== RPL23 (Large ribosomal subunit protein uL14), Homo sapiens (entries 1 to 250 of 1253) ==

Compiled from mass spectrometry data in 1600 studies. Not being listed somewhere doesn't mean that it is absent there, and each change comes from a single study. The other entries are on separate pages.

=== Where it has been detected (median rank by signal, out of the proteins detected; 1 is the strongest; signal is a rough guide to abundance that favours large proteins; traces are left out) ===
* OV81.2 cells; #26 of 7200 (1 study)
* PEO1 cells; #27 of 6300 (1 study)
* OV231 cells; #48 of 7200 (1 study)
* SK-MEL-239 cells; #46 of 4700 (1 study)
* teratoma; #43 of 3400 (1 study)
* triple-negative breast cancer cells; #37 of 2300 (1 study)
* BLM cells; #71 of 7700 (1 study)
* spleen; #46 of 3200 (1 study)
* HMy2.C1R cells; #76 of 7700 (1 study)
* iPSC-derived endothelial cells; #72 of 6700 (1 study)
* KM12C cells; #73 of 6800 (1 study)
* LNCaP AI cells; #86 of 6700 (1 study)
* aortic smooth muscle cells; #77 of 5300 (1 study)
* cultured breast cell line; #89 of 6900 (1 study)
* colon cancer cells; #84 of 6100 (1 study)
* SK-MEL-147 cells; #98 of 8000 (1 study)
* VL-17A cells; #86 of 6100 (1 study)
* QBI-293 cells; #92 of 7000 (1 study)
* limbal epithelial stem cells; #73 of 4100 (1 study)
* KM12SM cells; #94 of 6700 (1 study)
* CuFi-5 cells; #71 of 3700 (1 study)
* SK-N-BE(2)-C cells; #81 of 4700 (1 study)
* SK-HEP-1 cells; #72 of 3600 (1 study)
* ES-2 cells; #84 of 4800 (1 study)
* OVCAR-8 cells; #94 of 6000 (3 studies, 80 to 560)
* adipose-derived stem cells; #71 of 3100 (1 study)
* Flp-In 293 cells; #110 of 7700 (1 study)
* HEK293 Flp-In cells; #120 of 8400 (1 study)
* skin organoid epidermis; #110 of 7100 (1 study)
* RCC4 cells; #100 of 6300 (1 study)
* NCI-H2030 cells; #110 of 5600 (2 studies, 56 to 160)
* articular chondrocytes; #130 of 7200 (1 study)
* brain endothelial cells; #140 of 8500 (1 study)
* IGROV1 cells; #110 of 5200 (1 study)
* JHOC-5 cells; #130 of 6900 (2 studies, 120 to 140)
* glioma stem cells; #130 of 7000 (3 studies, 40 to 250)
* NIH:OVCAR-3 cells; #110 of 4900 (1 study)
* iPSC-derived dopaminergic neurons; #150 of 8800 (1 study)
* hematopoietic stem cells; #95 of 3500 (1 study)
* mobilized peripheral blood CD34+ cells; #150 of 8300 (1 study)
* trophectoderm-like cells; #150 of 8600 (1 study)
* epidermis of skin equivalent; #99 of 3700 (1 study)
* leukemic stem/progenitor cells; #150 of 7800 (1 study)
* A2780 cells; #130 of 6100 (4 studies, 89 to 360)
* endothelial colony forming cells; #160 of 8300 (1 study)
* kidney endothelial cells; #160 of 8500 (1 study)
* 1321N1 cells; #180 of 11000 (1 study)
* hTERT RPE-1 cells; #150 of 7100 (3 studies, 120 to 230)
* iPSC-derived cardiomyocyte differentiation culture; #120 of 4400 (1 study)
* BEAS-2B cells; #88 of 2500 (3 studies, 69 to 590)
* lung endothelial cells; #160 of 8500 (1 study)
* LPS141 cells; #140 of 6600 (1 study)
* imBMEP-A cells; #110 of 3500 (1 study)
* H1944 cells; #94 of 2700 (1 study)
* 143B cells; #120 of 4500 (1 study)
* A375R cells; #140 of 5600 (1 study)
* liver endothelial cells; #170 of 8400 (1 study)
* rectal cancer; #120 of 4000 (1 study)
* neural stem cells; #180 of 8400 (2 studies, 160 to 200)
* H1299 cells; #160 of 7300 (3 studies, 89 to 1100)
* bone marrow mesenchymal progenitor cells; #110 of 3500 (1 study)
* WM239A cells; #170 of 7200 (1 study)
* OVSAHO cells; #140 of 5000 (1 study)
* frontal lobe; #110 of 3000 (1 study)
* SK-MEL-2 cells; #160 of 6600 (1 study)
* SK-MEL-28 cells; #170 of 7000 (2 studies, 160 to 180)
* blood outgrowth endothelial cells; #190 of 8300 (1 study)
* lymphoma cell lines; #200 of 9100 (1 study)
* microglia; #180 of 7200 (1 study)
* SW1990 cells; #180 of 7000 (1 study)
* LS1034 cells; #190 of 7900 (1 study)
* H460 cells; #150 of 4800 (2 studies)
* LM3 cells; #160 of 5300 (1 study)
* embryo; #75 of 1200 (1 study)
* HT-1080 cells; #160 of 5000 (5 studies, 76 to 600)
* Huh7 xenograft tumor (Homo sapiens with Mus musculus); #150 of 4400 (1 study)
* NCI-H23 cells; #170 of 5400 (2 studies, 93 to 240)
* Hep3B2.1-7 cells; #190 of 6600 (1 study)
* KCNR cells; #220 of 8700 (1 study)
* HMEC-1 cells; #130 of 3300 (1 study)
* BJ-5ta cells; #180 of 6400 (1 study)
* HEL cells; #170 of 5500 (1 study)
* cardiac endothelial cells; #210 of 8400 (1 study)
* RKO cells; #170 of 5200 (9 studies, middle half 98 to 350)
* BE(2)-C cells; #170 of 5400 (2 studies, 120 to 230)
* telencephalic organoids; #190 of 5900 (1 study)
* CD4+ CAR-T cells; #180 of 5100 (1 study)
* lung adenocarcinoma cells; #190 of 5600 (3 studies, 95 to 200)
* jejunal enteroids; #200 of 6700 (1 study)
* PC-3 and PC-3M cells; #130 of 2600 (1 study)
* T-REx-293 cells; #210 of 7100 (2 studies)
* LS180 cells; #260 of 11000 (1 study)
* IMR-32 cells; #140 of 3200 (1 study)
* hCMEC/D3 cells; #190 of 5500 (2 studies, 180 to 190)
* head and neck squamous cell carcinoma tumor; #240 of 9200 (1 study)
* HMC3 cells; #230 of 8100 (2 studies, 210 to 250)
* Ramos cells; #170 of 4500 (5 studies, 97 to 320)
* SiHa cells (Homo sapiens with Human papillomavirus type 16); #160 of 3900 (1 study)
* HEK293 cells; #190 of 5400 (53 studies, middle half 120 to 290)
* THP-1 macrophages (Homo sapiens with Vaccinia virus); #220 of 7200 (1 study)
* A431 cells; #210 of 6200 (4 studies, 100 to 220)
* OPM-2 cells; #240 of 8100 (1 study)
* CaOV3 cells; #190 of 5000 (1 study)
* HK-2 cells; #180 of 4600 (2 studies, 140 to 220)
* LP-1 cells; #240 of 8100 (1 study)
* H4 cells; #190 of 5100 (1 study)
* Merkel cell carcinoma xenograft tumor (Homo sapiens with Mus musculus); #280 of 11000 (1 study)
* RC-K8 cells; #240 of 7800 (1 study)
* induced pluripotent stem cells; #220 of 7000 (20 studies, middle half 86 to 410)
* LS174T cells; #190 of 4700 (2 studies, 44 to 330)
* MAST109 cells; #260 of 8700 (1 study)
* KURAMOCHI cells; #200 of 5100 (1 study)
* HD-MB03 cells; #180 of 4300 (2 studies, 120 to 240)
* myotubes; #140 of 2500 (3 studies, 120 to 590)
* stratum corneum; #160 of 3500 (1 study)
* KM12 cells; #210 of 5500 (2 studies, 200 to 220)
* Huh-7 Lunet cells; #140 of 2700 (1 study)
* SaOS-2 cells; #230 of 7000 (1 study)
* SK-N-BE(2) cells; #230 of 6600 (2 studies, 150 to 320)
* MEG-01 cells; #240 of 7300 (2 studies, 150 to 340)
* DAOY cells; #220 of 5900 (2 studies, 150 to 290)
* OCI-AML3 cells; #190 of 4300 (3 studies, 170 to 380)
* IMR-90 cells; #250 of 7500 (1 study)
* mesangial cells; #240 of 6800 (1 study)
* lung microvascular endothelial cells; #200 of 4600 (1 study)
* AC16 cells; #230 of 6500 (2 studies, 220 to 250)
* HAP1 cells; #240 of 7000 (12 studies, middle half 150 to 290)
* gingival fibroblasts (Homo sapiens with Human alphaherpesvirus 1); #210 of 5200 (1 study)
* kidney organoids; #180 of 3800 (2 studies, 130 to 230)
* intracellular in epithelial cells (Pseudomonas aeruginosa with Homo sapiens); #190 of 4200 (1 study)
* A549 cells (Homo sapiens with Severe acute respiratory syndrome coronavirus 2); #190 of 4100 (4 studies, 140 to 730)
* Huh7 cells; #240 of 6500 (14 studies, middle half 150 to 340)
* MD55A3 cells; #260 of 7700 (1 study)
* OCI-AML2 cells; #220 of 5200 (2 studies, 89 to 340)
* A375 cells; #220 of 5600 (16 studies, middle half 140 to 260)
* NCI-H1650 cells; #170 of 3300 (1 study)
* Burkitt lymphoma tumor; #210 of 4900 (1 study)
* OVCAR-3 cells; #260 of 7300 (3 studies, 89 to 460)
* tumor pericytes; #230 of 5600 (1 study)
* SUM159PT cells; #230 of 5600 (6 studies, 140 to 840)
* H1792 cells; #160 of 2900 (1 study)
* A431/CCKBR cells; #180 of 3500 (1 study)
* pluripotent stem cells; #230 of 5600 (1 study)
* SW1463 cells; #280 of 8600 (1 study)
* Huh7 cells (Homo sapiens with MERS coronavirus); #250 of 6900 (1 study)
* ChiPS4 cells; #190 of 3900 (1 study)
* TIG-3 cells; #250 of 6700 (1 study)
* MV4-11 cells; #250 of 6300 (6 studies, 89 to 380)
* JSQ-3 cells; #180 of 3300 (1 study)
* K562 cells; #240 of 5900 (24 studies, middle half 100 to 370)
* A549-ACE2 cells; #240 of 5700 (3 studies, 230 to 1800)
* giant cell tumor of bone cells; #260 of 7000 (1 study)
* HEK293A cells; #210 of 4400 (1 study)
* fibroblasts (Homo sapiens with human cytomegalovirus); #260 of 6600 (1 study)
* H1975 cells; #170 of 3000 (1 study)
* MDA-MB-231-LM2 cells; #240 of 5600 (1 study)
* SUP-T1 cells; #160 of 2700 (2 studies, 97 to 230)
* SW480 cells; #260 of 6500 (9 studies, middle half 140 to 380)
* HPNE cells; #220 of 4900 (1 study)
* MelJuSo cells; #230 of 5000 (2 studies, 140 to 310)
* valve interstitial cells; #280 of 7600 (1 study)
* C3A cells; #190 of 3400 (1 study)
* CD8+ CAR-T cells; #260 of 6400 (1 study)
* RD cells; #280 of 7700 (2 studies, 220 to 340)
* HUVEC-CS cells; #250 of 5900 (1 study)
* SD-1 cells; #240 of 5700 (1 study)
* MKN cells; #150 of 2200 (1 study)
* Calu-3 cells (Homo sapiens with Severe acute respiratory syndrome coronavirus 2); #280 of 7400 (4 studies, 100 to 790)
* pancreas; #190 of 3600 (6 studies, 170 to 530)
* A1847 cells; #220 of 4400 (1 study)
* HUVEC; #250 of 6000 (7 studies, 82 to 430)
* HGEK-16 gingival keratinocytes (Homo sapiens with Aggregatibacter actinomycetemcomitans); #190 of 3300 (1 study)
* RPE1 cells; #180 of 3000 (5 studies, 110 to 230)
* EGI-1 cells; #250 of 5800 (1 study)
* maternal-fetal contact region; #120 of 1200 (1 study)
* medulloblastoma tumor; #300 of 8300 (1 study)
* SQ20B cells; #190 of 3200 (1 study)
* Calu-3 cells; #290 of 7400 (2 studies, 230 to 350)
* stem cell-derived cerebral organoids; #250 of 5600 (1 study)
* pancreatic cancer cells; #270 of 6300 (3 studies, 170 to 340)
* H226 cells; #190 of 3100 (1 study)
* SNU-387 cells; #270 of 6300 (2 studies, 200 to 340)
* HEK293T cells; #240 of 4900 (49 studies, middle half 130 to 350)
* AML blasts; #260 of 5800 (2 studies, 110 to 410)
* 293T cells; #250 of 5400 (2 studies, 210 to 290)
* DU145 cells; #270 of 6200 (2 studies, 220 to 330)
* SW620 cells; #250 of 5000 (6 studies, 94 to 470)
* iPSC-derived astrocytes; #290 of 6800 (4 studies, 120 to 440)
* HT-29 cells; #290 of 7100 (6 studies, 130 to 1200)
* fibroblasts; #260 of 5700 (6 studies, 150 to 710)
* HCT116 cells; #250 of 5100 (34 studies, middle half 160 to 350)
* MOLT-16 cells; #200 of 3400 (1 study)
* 293T cells (Homo sapiens with Severe acute respiratory syndrome coronavirus 2); #300 of 7600 (1 study)
* prostate cancer organoids; #290 of 7100 (1 study)
* exocrine pancreas; #270 of 5800 (2 studies, 240 to 300)
* A549-ACE2 cells (Homo sapiens with Severe acute respiratory syndrome-related coronavirus); #260 of 5700 (1 study)
* NALM-6 cells; #320 of 8100 (1 study)
* SCC-25 cells; #200 of 3300 (1 study)
* HepG2 cells; #270 of 5700 (22 studies, middle half 140 to 350)
* HFE145 cells; #170 of 2400 (1 study)
* SCaBER cells; #260 of 5400 (1 study)
* MCF10A cells; #210 of 3400 (11 studies, middle half 150 to 240)
* iPSC-derived neurons; #290 of 6800 (6 studies, 140 to 450)
* H441 cells; #310 of 7600 (3 studies, 220 to 480)
* OCI-AML5 cells; #270 of 5900 (1 study)
* Jurkat cells; #250 of 5000 (20 studies, middle half 140 to 310)
* ovarian tumor; #310 of 7300 (3 studies, 280 to 450)
* Mast97 cells; #340 of 8700 (1 study)
* OMM2.5 cells; #210 of 3400 (1 study)
* aortic endothelial cells; #280 of 6100 (2 studies, 170 to 400)
* H9 embryonic stem cells; #240 of 4600 (1 study)
* Panc 10.05 cells; #270 of 5500 (1 study)
* SIG-M5 cells; #280 of 5800 (1 study)
* SK-OV-3 cells; #210 of 3400 (6 studies, 68 to 680)
* endometrium; #230 of 4000 (1 study)
* breast cell lines; #180 of 2300 (1 study)
* MIA PaCa-2 cells; #260 of 5100 (13 studies, middle half 150 to 420)
* oral squamous cell carcinoma; #250 of 4600 (1 study)
* gastric cancer cell lines; #320 of 7500 (1 study)
* AML cells; #280 of 5800 (4 studies, 190 to 400)
* astrocytes; #230 of 4000 (3 studies, 120 to 290)
* HGEK-16 gingival keratinocytes (Homo sapiens with Aggregatibacter aphrophilus with Aggregatibacter actinomycetemcomitans); #210 of 3300 (1 study)
* intestinal organoid monolayers (Homo sapiens with microbial community); #290 of 6300 (1 study)
* melanoma; #320 of 7300 (3 studies, 200 to 860)
* Huh7 cells (Homo sapiens with Zika virus); #160 of 1800 (1 study)
* intermediate monocytes; #240 of 4100 (1 study)
* HSC-6 cells; #210 of 3200 (1 study)
* C1R cells; #180 of 2200 (1 study)
* A549-ACE2 cells (Homo sapiens with Severe acute respiratory syndrome coronavirus 2); #280 of 5700 (3 studies, 240 to 1800)
* cytotrophoblast progenitor cells; #200 of 2900 (1 study)
* SKM-1 cells; #290 of 6000 (1 study)
* MOLM-13 cells; #290 of 5800 (3 studies, 240 to 390)
* nasal epithelium ALI culture (Homo sapiens with Severe acute respiratory syndrome coronavirus 2); #250 of 4300 (1 study)
* LX-2 cells; #320 of 7300 (2 studies, 240 to 410)
* KBM-7 cells; #330 of 7500 (1 study)
* cancer cell lines; #320 of 6900 (2 studies, 160 to 470)
* SH-SY5Y cells; #320 of 7100 (16 studies, middle half 210 to 490)
* SK-BR-3 cells; #290 of 5600 (3 studies, 120 to 410)
* N/TERT keratinocytes; #260 of 4700 (1 study)
* brain microvascular endothelial cells; #270 of 4900 (5 studies, 180 to 300)
* SNU-423 cells; #320 of 6600 (1 study)
* nasal epithelium ALI culture; #260 of 4300 (1 study)
* embryonic stem cells; #330 of 7100 (6 studies, 51 to 1900)
* VCaP cells; #310 of 6300 (2 studies, 130 to 490)
* LN-18 cells; #190 of 2300 (1 study)
* AMO-1 cells; #250 of 3900 (2 studies, 230 to 270)
* HL-60 cells; #270 of 4600 (6 studies, 120 to 500)
* iPSC-derived midbrain dopaminergic neurons; #330 of 6800 (2 studies, 140 to 520)
* RD cells (Homo sapiens with Enterovirus A71); #200 of 2600 (1 study)
* KGN cells; #260 of 4100 (3 studies, 170 to 320)